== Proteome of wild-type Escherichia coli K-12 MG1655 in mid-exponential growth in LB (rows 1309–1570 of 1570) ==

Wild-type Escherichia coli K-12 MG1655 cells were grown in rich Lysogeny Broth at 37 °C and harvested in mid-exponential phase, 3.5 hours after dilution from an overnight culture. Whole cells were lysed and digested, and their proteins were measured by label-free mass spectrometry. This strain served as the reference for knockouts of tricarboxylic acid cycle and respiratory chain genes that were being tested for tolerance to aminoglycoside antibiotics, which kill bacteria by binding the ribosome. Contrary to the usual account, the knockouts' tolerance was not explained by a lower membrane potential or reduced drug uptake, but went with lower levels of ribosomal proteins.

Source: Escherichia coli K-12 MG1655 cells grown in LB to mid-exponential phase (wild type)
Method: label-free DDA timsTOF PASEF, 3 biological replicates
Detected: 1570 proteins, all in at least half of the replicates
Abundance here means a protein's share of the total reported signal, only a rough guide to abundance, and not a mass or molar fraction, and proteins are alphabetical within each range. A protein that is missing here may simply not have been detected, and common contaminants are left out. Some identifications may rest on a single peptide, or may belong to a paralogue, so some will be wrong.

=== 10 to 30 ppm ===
Holo-[acyl-carrier-protein] synthase (acpS)
N-acetylgalactosamine-specific phosphotransferase enzyme IIB component 2 (agaV)
Glutamate-pyruvate aminotransferase AlaA (alaA)
Acetylornithine/succinyldiaminopimelate aminotransferase (argD)
3-dehydroquinate dehydratase (aroD)
Regulatory protein AsnC (asnC)
HTH-type transcriptional repressor BdcR (bdcR)
Transcriptional regulatory protein BtsR (btsR)
Vitamin B12 transporter BtuB (btuB)
Corrinoid adenosyltransferase (btuR)
Transcriptional activatory protein CaiF (caiF)
Chemotaxis protein methyltransferase (cheR)
ATP-dependent Clp protease adapter protein ClpS (clpS)
tRNA U34 carboxymethyltransferase (cmoB)
Nicotinate-nucleotide--dimethylbenzimidazole phosphoribosyltransferase (cobT)
HTH-type transcriptional repressor CsqR (csqR)
HTH-type transcriptional regulator CueR (cueR)
Divalent-cation tolerance protein CutA (cutA)
Cytochrome bo(3) ubiquinol oxidase subunit 1 (cyoB)
Sulfate/thiosulfate import ATP-binding protein CysA (cysA)
Adenylyl-sulfate kinase (cysC)
Serine acetyltransferase (cysE)
Siroheme synthase (cysG)
Deoxyribose operon repressor (deoR)
Galactonate operon transcriptional repressor (dgoR)
Tat proofreading chaperone DmsD (dmsD)
Replicative helicase loader DnaC (dnaC)
DNA primase (dnaG)
1-deoxy-D-xylulose 5-phosphate reductoisomerase (dxr)
Entericidin B (ecnB)
Protein ElaB (elaB)
Multidrug export protein EmrA (emrA)
2,3-dihydro-2,3-dihydroxybenzoate dehydrogenase (entA)
Enterobactin synthase component B (entB)
Isochorismate synthase EntC (entC)
Ethanolamine ammonia-lyase large subunit (eutB)
Bacterial microcompartment shell protein EutK (eutK)
Biopolymer transport protein ExbD (exbD)
Fatty acid metabolism regulator protein (fadR)
Formate dehydrogenase-O iron-sulfur subunit (fdoH)
Fe(3+) dicitrate transport protein FecA (fecA)
Type-1 fimbrial protein, A chain (fimA)
Flagellar transcriptional regulator FlhD (flhD)
L-fucose mutarotase (fucU)
Fumarate hydratase class I, anaerobic (fumB)
HTH-type transcriptional regulator GgaR (ggaR)
Guanosine-5'-triphosphate,3'-diphosphate pyrophosphatase (gppA)
Glutaredoxin 1 (grxA)
Guanosine-inosine kinase (gsk)
DnaA regulatory inactivator Hda (hda)
DNA helicase IV (helD)
Oxygen-dependent coproporphyrinogen-III oxidase (hemF)
Protein HemY (hemY)
HTH-type transcriptional regulator HexR (hexR)
Hemolysin expression-modulating protein Hha (hha)
Antitoxin HigA (higA)
Antitoxin HipB (hipB)
Histidine biosynthesis bifunctional protein HisIE (hisI)
5-hydroxyisourate hydrolase (hiuH)
Acetolactate synthase isozyme 1 small subunit (ilvN)
Catalase HPII (katE)
Voltage-gated potassium channel Kch (kch)
4-deoxy-L-threo-5-hexosulose-uronate ketol-isomerase (kduI)
Lactose operon repressor (lacI)
Leu/Ile/Val-binding protein (livJ)
Outer-membrane lipoprotein LolB (lolB)
Penicillin-binding protein activator LpoB (lpoB)
HTH-type transcriptional regulator MalT (malT)
Nucleoside triphosphate pyrophosphohydrolase (mazG)
Type IV methyl-directed restriction enzyme EcoKMcrB subunit (mcrB)
Cystathionine gamma-synthase (metB)
tRNA dimethylallyltransferase (miaA)
Intermembrane phospholipid transport system lipoprotein MlaA (mlaA)
Malate:quinone oxidoreductase (mqo)
Transcriptional regulator MraZ (mraZ)
Cell shape-determining protein MreC (mreC)
PTS system mannitol-specific EIICBA component (mtlA)
Chromosome partition protein MukF (mukF)
Nicotinate-nucleotide adenylyltransferase (nadD)
Trifunctional NAD biosynthesis/regulator protein NadR (nadR)
Endonuclease 8 (nei)
Putative outer membrane porin protein NmpC (nmpC)
Endonuclease III (nth)
Nucleoside triphosphatase NudI (nudI)
GDP-mannose pyrophosphatase (nudK)
NADH-quinone oxidoreductase subunit A (nuoA)
Trehalose-6-phosphate synthase (otsA)
Phenylacetic acid degradation protein PaaY (paaY)
1-acyl-sn-glycerol-3-phosphate acyltransferase (plsC)
Nicotinamidase (pncA)
Pyruvate dehydrogenase [ubiquinone] (poxB)
NAD-dependent dihydropyrimidine dehydrogenase subunit PreT (preT)
Replication restart protein PriB (priB)
Psp operon transcriptional activator (pspF)
PTS system glucose-specific EIICB component (ptsG)
Amidophosphoribosyltransferase (purF)
N5-carboxyaminoimidazole ribonucleotide synthase (purK)
Formate-dependent phosphoribosylglycinamide formyltransferase (purT)
5-oxoprolinase subunit C (pxpC)
Quinone oxidoreductase 1 (qorA)
S-adenosylmethionine:tRNA ribosyltransferase-isomerase (queA)
DNA repair protein RadA (radA)
Ribonuclease BN (rbn)
Outer membrane lipoprotein RcsF (rcsF)
Recombination protein RecR (recR)
Glucose-1-phosphate thymidylyltransferase 2 (rffH)
Ribosomal RNA large subunit methyltransferase H (rlmH)
Ribosomal large subunit pseudouridine synthase E (rluE)
Right origin-binding protein (rob)
Ribose-5-phosphate isomerase B (rpiB)
Small ribosomal subunit protein uS15 (rpsO)
HTH-type transcriptional repressor RspR (rspR)
Probable ABC transporter periplasmic-binding protein SapA (sapA)
Sugar fermentation stimulation protein A (sfsA)
SsrA-binding protein (smpB)
Probable ATP-dependent transporter SufC (sufC)
Trans-aconitate 2-methyltransferase (tam)
Methyl-accepting chemotaxis protein IV (tap)
L-threonine dehydratase catabolic TdcB (tdcB)
PFL-like enzyme TdcE (tdcE)
Transketolase 2 (tktB)
Periplasmic trehalase (treA)
tRNA (guanine-N(1)-)-methyltransferase (trmD)
Nucleoside-specific channel-forming protein Tsx (tsx)
Protein TusC (tusC)
T-protein (tyrA)
3-demethoxyubiquinol 3-hydroxylase (ubiF)
2-octaprenylphenol hydroxylase (ubiI)
HTH-type transcriptional regulator UlaR (ulaR)
Uracil-DNA glycosylase (ung)
UvrABC system protein B (uvrB)
Altronate dehydratase (uxaA)
Lipopolysaccharide heptosyltransferase 1 (waaC)
Lipopolysaccharide heptosyltransferase 2 (waaF)
dTDP-fucosamine acetyltransferase (wecD)
mRNA interferase toxin YafO (yafO)
D-xylonate dehydratase YagF (yagF)
Uncharacterized protein YbaV (ybaV)
UPF0250 protein YbeD (ybeD)
Uncharacterized lipoprotein YbjP (ybjP)
Probable hydrolase YcaC (ycaC)
UPF0225 protein YchJ (ychJ)
Acyl-CoA thioester hydrolase YciA (yciA)
Protein YciE (yciE)
Protein YciF (yciF)
Putative double-stranded DNA mimic protein YciU (yciU)
UPF0509 protein YciZ (yciZ)
L-Ala-D/L-Glu epimerase (ycjG)
Probable pyruvate-flavodoxin oxidoreductase (ydbK)
Uncharacterized protein YdcH (ydcH)
Uncharacterized lipoprotein YdcL (ydcL)
Bifunctional polyhydroxybutyrate synthase / ABC transporter periplasmic binding protein (ydcS)
Inner membrane protein YeeR (yeeR)
Uncharacterized HTH-type transcriptional regulator YeiE (yeiE)
5'-deoxynucleotidase YfbR (yfbR)
Uncharacterized HTH-type transcriptional regulator YgbI (ygbI)
UPF0441 protein YgiB (ygiB)
Uncharacterized oxidoreductase YgjR (ygjR)
Probable HTH-type transcriptional regulator YhaJ (yhaJ)
Uncharacterized protein YhhA (yhhA)
Uncharacterized protein YibN (yibN)
Uncharacterized protein YidB (yidB)
Uncharacterized protein YjbD (yjbD)
Protein YjdN (yjdN)
Probable 2-dehydro-3-deoxy-D-pentonate aldolase YjhH (yjhH)
Pyrimidine 5'-nucleotidase YjjG (yjjG)
Uncharacterized protein YjjI (yjjI)
Uncharacterized protein YmjA (ymjA)
Uncharacterized protein YnfD (ynfD)
Probable ketoamine kinase YniA (yniA)
Fructose-1-phosphate phosphatase YqaB (yqaB)
Putative NAD(P)-binding protein YraR (yraR)
Uncharacterized protein YrbL (yrbL)
Uncharacterized protein YrdD (yrdD)
Cell division protein YtfB (ytfB)
Zinc uptake regulation protein (zur)

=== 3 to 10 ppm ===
Bis(5'-nucleosyl)-tetraphosphatase [symmetrical] (apaH)
Argininosuccinate lyase (argH)
Phospho-2-dehydro-3-deoxyheptonate aldolase, Tyr-sensitive (aroF)
Regulatory protein AtoC (atoC)
ATP synthase subunit c (atpE)
Multifunctional CCA protein (cca)
Endoribonuclease toxin ChpB (chpB)
tRNA 5-carboxymethoxyuridine methyltransferase (cmoM)
Dephospho-CoA kinase (coaE)
DNA-cytosine methyltransferase (dcm)
DNA polymerase III subunit tau (dnaX)
D-aminoacyl-tRNA deacylase (dtd)
Protein ElaA (elaA)
Enterobactin synthase component E (entE)
L-lysine 2,3-aminomutase (epmB)
Fe(3+) dicitrate transport ATP-binding protein FecE (fecE)
Probable [Fe-S]-dependent transcriptional repressor FeoC (feoC)
Peptidoglycan hydrolase FlgJ (flgJ)
Flagella synthesis protein FlgN (flgN)
Fructose-6-phosphate aldolase 1 (fsaA)
Fructose-6-phosphate aldolase 2 (fsaB)
Glc operon transcriptional activator (glcC)
Glycogen synthase (glgA)
Glycogen phosphorylase (glgP)
Bifunctional uridylyltransferase/uridylyl-removing enzyme (glnD)
Bifunctional glutamine synthetase adenylyltransferase/adenylyl-removing enzyme (glnE)
Glutamine transport system permease protein GlnP (glnP)
Lactoylglutathione lyase (gloA)
RNA-binding protein Hfq (hfq)
1-(5-phosphoribosyl)-5-[(5-phosphoribosylamino)methylideneamino] imidazole-4-carboxamide isomerase (hisA)
Hydrogenase-2 large chain (hybC)
Transcriptional repressor IclR (iclR)
Isopentenyl-diphosphate Delta-isomerase (idi)
HTH-type transcriptional regulator IlvY (ilvY)
Transposase InsC for insertion element IS2A (insC1)
Anti-adapter protein IraP (iraP)
KDP operon transcriptional regulatory protein KdpE (kdpE)
2-dehydro-3-deoxy-D-gluconate 5-dehydrogenase (kduD)
3-isopropylmalate dehydrogenase (leuB)
L-2-hydroxyglutarate dehydrogenase (lhgD)
Protein MalY (malY)
PTS system mannose-specific EIID component (manZ)
NADPH:quinone oxidoreductase MdaB (mdaB)
Nickel-responsive regulator (nikR)
Peptidyl-lysine N-acetyltransferase PatZ (patZ)
NAD(P) transhydrogenase subunit beta (pntB)
Replication restart protein PriC (priC)
Phosphate starvation-inducible protein PsiF (psiF)
Orotate phosphoribosyltransferase (pyrE)
Regulatory ATPase RavA (ravA)
Transcriptional repressor RcnR (rcnR)
GTP pyrophosphokinase (relA)
Ribosomal-protein-serine acetyltransferase (rimL)
Ribonuclease HI (rnhA)
HTH-type transcriptional regulator RpiR (rpiR)
Succinate semialdehyde dehydrogenase [NAD(P)+] Sad (sad)
Exodeoxyribonuclease I (sbcB)
DNA gyrase inhibitor (sbmC)
tRNA 2-selenouridine synthase (selU)
Putative phosphotransferase IIA component SgcA (sgcA)
Bifunctional (p)ppGpp synthase/hydrolase SpoT (spoT)
Iron-sulfur cluster assembly protein SufD (sufD)
Sec-independent protein translocase protein TatB (tatB)
Methyl-accepting chemotaxis protein III (trg)
tRNA pseudouridine synthase A (truA)
Protein Ves (ves)
Chain length determinant protein (wzzB)
UPF0231 protein YacL (yacL)
Uncharacterized protein YaeQ (yaeQ)
Uncharacterized HTH-type transcriptional regulator YafC (yafC)
Omega-amidase YafV (yafV)
Uncharacterized ABC transporter ATP-binding protein YbbA (ybbA)
Acylphosphatase (yccX)
Uncharacterized protein YddH (yddH)
Uncharacterized HTH-type transcriptional regulator YddM (yddM)
UPF0339 protein YegP (yegP)
Uncharacterized HTH-type transcriptional regulator YfhH (yfhH)
Broad specificity amino-acid racemase YgeA (ygeA)
Uncharacterized protein YgiM (ygiM)
Uncharacterized GST-like protein YibF (yibF)
Medium/long-chain acyl-CoA thioesterase YigI (yigI)
Peptidyl-lysine N-acetyltransferase YjaB (yjaB)
UPF0047 protein YjbQ (yjbQ)
Probable acetyl-CoA acetyltransferase (yqeF)

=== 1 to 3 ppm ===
Molybdopterin-guanine dinucleotide biosynthesis adapter protein (mobB)
Uncharacterized protein YrdB (yrdB)